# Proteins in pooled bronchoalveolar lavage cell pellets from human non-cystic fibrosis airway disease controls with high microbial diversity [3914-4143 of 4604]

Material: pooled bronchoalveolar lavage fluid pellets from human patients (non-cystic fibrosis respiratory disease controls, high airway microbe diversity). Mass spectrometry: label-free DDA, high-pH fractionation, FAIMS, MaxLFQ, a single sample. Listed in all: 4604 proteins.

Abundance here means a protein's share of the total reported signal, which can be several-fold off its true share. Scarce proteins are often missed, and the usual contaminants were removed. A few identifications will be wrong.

3914. AGAP3 Arf-GAP with GTPase, ANK repeat and PH domain-containing protein 3	11 ppm
3915. STX16 Syntaxin-16	11 ppm
3916. PIGK GPI-anchor transamidase	11 ppm
3917. BZW2 eIF5-mimic protein 1	11 ppm
3918. FAH Fumarylacetoacetase	11 ppm
3919. TTC12 Tetratricopeptide repeat protein 12	11 ppm
3920. SEPTIN5 Septin-5	11 ppm
3921. TRAPPC13 Trafficking protein particle complex subunit 13	11 ppm
3922. DNAJB4 DnaJ homolog subfamily B member 4	11 ppm
3923. CARM1 Histone-arginine methyltransferase CARM1	11 ppm
3924. CNOT9 CCR4-NOT transcription complex subunit 9	11 ppm
3925. MUC16 Mucin-16	11 ppm
3926. TGFBR3 Transforming growth factor beta receptor type 3	11 ppm
3927. DENND1C DENN domain-containing protein 1C	11 ppm
3928. BBS9 Protein PTHB1	11 ppm
3929. FMN1 Formin-1	11 ppm
3930. MAK Serine/threonine-protein kinase MAK	11 ppm
3931. NOP9 Nucleolar protein 9	11 ppm
3932. CFAP65 Cilia- and flagella-associated protein 65	11 ppm
3933. PHACTR4 Phosphatase and actin regulator 4	11 ppm
3934. TCHP Trichoplein keratin filament-binding protein	11 ppm
3935. ZNF326 DBIRD complex subunit ZNF326	11 ppm
3936. RAPGEF1 Rap guanine nucleotide exchange factor 1	11 ppm
3937. CPQ Carboxypeptidase Q	11 ppm
3938. PILRA Paired immunoglobulin-like type 2 receptor alpha	11 ppm
3939. LIMD1 LIM domain-containing protein 1	11 ppm
3940. GADD45GIP1 Large ribosomal subunit protein mL64	11 ppm
3941. RALGAPA2 Ral GTPase-activating protein subunit alpha-2	11 ppm
3942. NAIP Baculoviral IAP repeat-containing protein 1	11 ppm
3943. ARHGAP5 Rho GTPase-activating protein 5	11 ppm
3944. ARHGEF7 Rho guanine nucleotide exchange factor 7	11 ppm
3945. TTC21A Tetratricopeptide repeat protein 21A	11 ppm
3946. RIPOR1 Rho family-interacting cell polarization regulator 1	11 ppm
3947. CLINT1 Clathrin interactor 1	11 ppm
3948. C7orf25 UPF0415 protein C7orf25	11 ppm
3949. FBLN5 Fibulin-5	11 ppm
3950. PRODH Proline dehydrogenase 1, mitochondrial	11 ppm
3951. POGLUT1 Protein O-glucosyltransferase 1	11 ppm
3952. XRN2 5'-3' exoribonuclease 2	11 ppm
3953. DYDC2 DPY30 domain-containing protein 2	11 ppm
3954. GPRIN3 G protein-regulated inducer of neurite outgrowth 3	11 ppm
3955. FGD4 FYVE, RhoGEF and PH domain-containing protein 4	11 ppm
3956. ASNS Asparagine synthetase [glutamine-hydrolyzing]	11 ppm
3957. TIMM44 Mitochondrial import inner membrane translocase subunit TIM44	11 ppm
3958. CTNNBL1 Beta-catenin-like protein 1	11 ppm
3959. GNPTAB N-acetylglucosamine-1-phosphotransferase subunits alpha/beta	11 ppm
3960. H2AC21 Histone H2A type 2-B	11 ppm
3961. SARS1 Serine--tRNA ligase, cytoplasmic	11 ppm
3962. AACS Acetoacetyl-CoA synthetase	11 ppm
3963. RIPOR2 Rho family-interacting cell polarization regulator 2	11 ppm
3964. RAPGEF6 Rap guanine nucleotide exchange factor 6	11 ppm
3965. LRMDA Leucine-rich melanocyte differentiation-associated protein	11 ppm
3966. YIPF6 Protein YIPF6	11 ppm
3967. AAAS Aladin	11 ppm
3968. IQUB IQ motif and ubiquitin-like domain-containing protein	11 ppm
3969. C1GALT1C1 C1GALT1-specific chaperone 1	11 ppm
3970. ANKLE2 Ankyrin repeat and LEM domain-containing protein 2	11 ppm
3971. PGGT1B Geranylgeranyl transferase type-1 subunit beta	11 ppm
3972. NUP107 Nuclear pore complex protein Nup107	11 ppm
3973. WDR44 WD repeat-containing protein 44	11 ppm
3974. CARMIL1 F-actin-uncapping protein LRRC16A	11 ppm
3975. SNX20 Sorting nexin-20	11 ppm
3976. SERBP1 SERPINE1 mRNA-binding protein 1	11 ppm
3977. DUSP12 Dual specificity protein phosphatase 12	11 ppm
3978. FBXW9 F-box/WD repeat-containing protein 9	11 ppm
3979. FNDC3A Fibronectin type-III domain-containing protein 3A	11 ppm
3980. CLASP2 CLIP-associating protein 2	11 ppm
3981. CALCOCO1 Calcium-binding and coiled-coil domain-containing protein 1	11 ppm
3982. DPYD Dihydropyrimidine dehydrogenase [NADP(+)]	11 ppm
3983. VPS37A Vacuolar protein sorting-associated protein 37A	11 ppm
3984. SYTL2 Synaptotagmin-like protein 2	11 ppm
3985. POLR2H DNA-directed RNA polymerases I, II, and III subunit RPABC3	11 ppm
3986. NEO1 Neogenin	11 ppm
3987. SYTL3 Synaptotagmin-like protein 3	11 ppm
3988. CC2D2A Coiled-coil and C2 domain-containing protein 2A	11 ppm
3989. GPC4 Glypican-4	11 ppm
3990. IGFALS Insulin-like growth factor-binding protein complex acid labile subunit	11 ppm
3991. FARS2 Phenylalanine--tRNA ligase, mitochondrial	11 ppm
3992. ISG15 Ubiquitin-like protein ISG15	11 ppm
3993. MRPS11 Small ribosomal subunit protein uS11m	11 ppm
3994. GAS2L2 GAS2-like protein 2	11 ppm
3995. DHX36 ATP-dependent DNA/RNA helicase DHX36	11 ppm
3996. IGHMBP2 DNA-binding protein SMUBP-2	11 ppm
3997. CEP128 Centrosomal protein of 128 kDa	11 ppm
3998. MAN2A2 Alpha-mannosidase 2x	11 ppm
3999. ZFYVE26 Zinc finger FYVE domain-containing protein 26	11 ppm
4000. ARSB Arylsulfatase B	11 ppm
4001. PFDN2 Prefoldin subunit 2	11 ppm
4002. MAP2K7 Dual specificity mitogen-activated protein kinase kinase 7	11 ppm
4003. PI4K2B Phosphatidylinositol 4-kinase type 2-beta	11 ppm
4004. HLA-DOA HLA class II histocompatibility antigen, DO alpha chain	11 ppm
4005. SLC25A42 Mitochondrial coenzyme A transporter SLC25A42	11 ppm
4006. RANBP10 Ran-binding protein 10	11 ppm
4007. MYCBP2 E3 ubiquitin-protein ligase MYCBP2	11 ppm
4008. MMGT1 ER membrane protein complex subunit 5	11 ppm
4009. REEP3 Receptor expression-enhancing protein 3	11 ppm
4010. CFAP251 Cilia- and flagella-associated protein 251	11 ppm
4011. PNKD Probable thioesterase PNKD	11 ppm
4012. AHCTF1 Protein ELYS	11 ppm
4013. GPR107 Protein GPR107	11 ppm
4014. SECTM1 Secreted and transmembrane protein 1	11 ppm
4015. MOB2 MOB kinase activator 2	11 ppm
4016. SPATS2L SPATS2-like protein	11 ppm
4017. PPP1R9B Neurabin-2	11 ppm
4018. RPS6KB2 Ribosomal protein S6 kinase beta-2	11 ppm
4019. WRNIP1 ATPase WRNIP1	11 ppm
4020. AGPAT1 1-acyl-sn-glycerol-3-phosphate acyltransferase alpha	11 ppm
4021. CRNKL1 Crooked neck-like protein 1	11 ppm
4022. SUPT4H1 Transcription elongation factor SPT4	11 ppm
4023. CLUH Clustered mitochondria protein homolog	11 ppm
4024. PHYKPL 5-phosphohydroxy-L-lysine phospho-lyase	11 ppm
4025. SH3BGRL2 SH3 domain-binding glutamic acid-rich-like protein 2	11 ppm
4026. CYRIA CYFIP-related Rac1 interactor A	11 ppm
4027. HSD17B7 3-keto-steroid reductase/17-beta-hydroxysteroid dehydrogenase 7	11 ppm
4028. CFAP161 Cilia- and flagella-associated protein 161	11 ppm
4029. ATG5 Autophagy protein 5	11 ppm
4030. TIMM10B Mitochondrial import inner membrane translocase subunit Tim10 B	11 ppm
4031. DDRGK1 DDRGK domain-containing protein 1	11 ppm
4032. NUP58 Nucleoporin p58/p45	11 ppm
4033. KATNB1 Katanin p80 WD40 repeat-containing subunit B1	11 ppm
4034. CGGBP1 CGG triplet repeat-binding protein 1	11 ppm
4035. SGPP1 Sphingosine-1-phosphate phosphatase 1	11 ppm
4036. EIF2D Eukaryotic translation initiation factor 2D	10 ppm
4037. TUBA4B Tubulin-like protein alpha-4B	10 ppm
4038. CFAP299 Cilia- and flagella-associated protein 299	10 ppm
4039. RNF181 E3 ubiquitin-protein ligase RNF181	10 ppm
4040. RTF1 RNA polymerase-associated protein RTF1 homolog	10 ppm
4041. SVIP Small VCP/p97-interacting protein	10 ppm
4042. HELZ2 3'-5' exoribonuclease HELZ2	10 ppm
4043. LRRC74B Leucine-rich repeat-containing protein 74B	10 ppm
4044. ISCA2 Iron-sulfur cluster assembly 2 homolog, mitochondrial	10 ppm
4045. RPTOR Regulatory-associated protein of mTOR	10 ppm
4046. ANK3 Ankyrin-3	10 ppm
4047. PPP1R13L RelA-associated inhibitor	10 ppm
4048. SPTLC1 Serine palmitoyltransferase 1	10 ppm
4049. TFCP2 Alpha-globin transcription factor CP2	10 ppm
4050. MTMR10 Myotubularin-related protein 10	10 ppm
4051. FAM91A1 Protein FAM91A1	10 ppm
4052. TOM1L1 TOM1-like protein 1	10 ppm
4053. MRPL3 Large ribosomal subunit protein uL3m	10 ppm
4054. ACTR10 Actin-related protein 10	10 ppm
4055. F5 Coagulation factor V	10 ppm
4056. BDH2 Dehydrogenase/reductase SDR family member 6	10 ppm
4057. NUP37 Nucleoporin Nup37	10 ppm
4058. ALDH1A3 Retinaldehyde dehydrogenase 3	10 ppm
4059. TIA1 Cytotoxic granule associated RNA binding protein TIA1	10 ppm
4060. CHMP2B Charged multivesicular body protein 2b	10 ppm
4061. PIPOX Peroxisomal sarcosine oxidase	10 ppm
4062. CLIC2 Chloride intracellular channel protein 2	10 ppm
4063. KIAA0319L Dyslexia-associated protein KIAA0319-like protein	10 ppm
4064. BCL2L15 Bcl-2-like protein 15	10 ppm
4065. IFT56 Intraflagellar transport protein 56	10 ppm
4066. MARCKS Myristoylated alanine-rich C-kinase substrate	10 ppm
4067. NHLRC3 NHL repeat-containing protein 3	10 ppm
4068. REEP6 Receptor expression-enhancing protein 6	10 ppm
4069. AFM Afamin	10 ppm
4070. CAMSAP1 Calmodulin-regulated spectrin-associated protein 1	10 ppm
4071. HNRNPR Heterogeneous nuclear ribonucleoprotein R	10 ppm
4072. THOP1 Thimet oligopeptidase	10 ppm
4073. ALDH1A2 Retinal dehydrogenase 2	10 ppm
4074. INTS4 Integrator complex subunit 4	10 ppm
4075. NDC1 Nucleoporin NDC1	10 ppm
4076. MISP Mitotic interactor and substrate of PLK1	10 ppm
4077. RPA2 Replication protein A 32 kDa subunit	10 ppm
4078. EDEM2 ER degradation-enhancing alpha-mannosidase-like protein 2	10 ppm
4079. ATPAF1 ATP synthase mitochondrial F1 complex assembly factor 1	10 ppm
4080. ARMC1 Armadillo repeat-containing protein 1	10 ppm
4081. HCFC1 Host cell factor 1	10 ppm
4082. ATP8A1 Phospholipid-transporting ATPase IA	10 ppm
4083. PTPRF Receptor-type tyrosine-protein phosphatase F	10 ppm
4084. EIF3H Eukaryotic translation initiation factor 3 subunit H	10 ppm
4085. CSF2RA Granulocyte-macrophage colony-stimulating factor receptor subunit alpha	10 ppm
4086. NLN Neurolysin, mitochondrial	10 ppm
4087. NATD1 Protein NATD1	10 ppm
4088. CEP131 Centrosomal protein of 131 kDa	10 ppm
4089. MT-ATP6 ATP synthase F(0) complex subunit a	10 ppm
4090. NFKBIE NF-kappa-B inhibitor epsilon	10 ppm
4091. GLA Alpha-galactosidase A	10 ppm
4092. ARFGEF2 Brefeldin A-inhibited guanine nucleotide-exchange protein 2	10 ppm
4093. EIF4E2 Eukaryotic translation initiation factor 4E type 2	10 ppm
4094. RPA3 Replication protein A 14 kDa subunit	10 ppm
4095. RING1 E3 ubiquitin-protein ligase RING1	10 ppm
4096. HECA Headcase protein homolog	10 ppm
4097. SUB1 Activated RNA polymerase II transcriptional coactivator p15	10 ppm
4098. NBEA Neurobeachin	10 ppm
4099. GALM Galactose mutarotase	10 ppm
4100. FIP1L1 Pre-mRNA 3'-end-processing factor FIP1	10 ppm
4101. PGPEP1 Pyroglutamyl-peptidase 1	10 ppm
4102. PIBF1 Progesterone-induced-blocking factor 1	10 ppm
4103. ANKRD45 Ankyrin repeat domain-containing protein 45	10 ppm
4104. CEMIP2 Cell surface hyaluronidase CEMIP2	10 ppm
4105. ZFYVE19 Abscission/NoCut checkpoint regulator	10 ppm
4106. SMPD1 Sphingomyelin phosphodiesterase	10 ppm
4107. RPGR X-linked retinitis pigmentosa GTPase regulator	10 ppm
4108. YBX1 Y-box-binding protein 1	10 ppm
4109. NDRG2 Protein NDRG2	10 ppm
4110. PFKFB3 6-phosphofructo-2-kinase/fructose-2,6-bisphosphatase 3	10 ppm
4111. RIOK3 Serine/threonine-protein kinase RIO3	10 ppm
4112. WFS1 Wolframin	10 ppm
4113. VIPAS39 Spermatogenesis-defective protein 39 homolog	10 ppm
4114. UFSP2 Ufm1-specific protease 2	10 ppm
4115. WDR82 WD repeat-containing protein 82	9.9 ppm
4116. ABCG1 ATP-binding cassette sub-family G member 1	9.9 ppm
4117. ITPKC Inositol-trisphosphate 3-kinase C	9.9 ppm
4118. FSD1L FSD1-like protein	9.9 ppm
4119. RPS6KA4 Ribosomal protein S6 kinase alpha-4	9.9 ppm
4120. SIPA1L1 Signal-induced proliferation-associated 1-like protein 1	9.9 ppm
4121. SMARCB1 SWI/SNF-related matrix-associated actin-dependent regulator of chromatin subfamily B member 1	9.9 ppm
4122. POFUT2 GDP-fucose protein O-fucosyltransferase 2	9.9 ppm
4123. POLR2E DNA-directed RNA polymerases I, II, and III subunit RPABC1	9.8 ppm
4124. IL17RA Interleukin-17 receptor A	9.8 ppm
4125. CPSF6 Cleavage and polyadenylation specificity factor subunit 6	9.8 ppm
4126. PRSS22 Brain-specific serine protease 4	9.8 ppm
4127. DECR2 Peroxisomal 2,4-dienoyl-CoA reductase [(3E)-enoyl-CoA-producing]	9.8 ppm
4128. EGLN1 Egl nine homolog 1	9.8 ppm
4129. RRAS2 Ras-related protein R-Ras2	9.8 ppm
4130. ATRN Attractin	9.8 ppm
4131. TBC1D8 TBC1 domain family member 8	9.7 ppm
4132. OLR1 Oxidized low-density lipoprotein receptor 1	9.7 ppm
4133. SRBD1 S1 RNA-binding domain-containing protein 1	9.7 ppm
4134. ZC3HAV1L Zinc finger CCCH-type antiviral protein 1-like	9.7 ppm
4135. USP3 Ubiquitin carboxyl-terminal hydrolase 3	9.6 ppm
4136. TXNIP Thioredoxin-interacting protein	9.6 ppm
4137. TBC1D17 TBC1 domain family member 17	9.6 ppm
4138. BMP2K BMP-2-inducible protein kinase	9.6 ppm
4139. LSM5 U6 snRNA-associated Sm-like protein LSm5	9.6 ppm
4140. TOM1L2 TOM1-like protein 2	9.6 ppm
4141. UQCRHL Cytochrome b-c1 complex subunit 6-like, mitochondrial	9.6 ppm
4142. ARMT1 Damage-control phosphatase ARMT1	9.5 ppm
4143. PPP1R3D Protein phosphatase 1 regulatory subunit 3D	9.5 ppm